## Danio rerio Heterogeneous nuclear ribonucleoprotein U-like 1 like (FP085405.1)

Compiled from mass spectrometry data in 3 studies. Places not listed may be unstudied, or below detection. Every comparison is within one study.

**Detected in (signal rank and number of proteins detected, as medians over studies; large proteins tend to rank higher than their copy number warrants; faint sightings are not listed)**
* larva  #170 of 1300 (1 study)
* larval trunk  #1400 of 5700 (1 study)
* endothelial cells  #1100 of 2000 (1 study)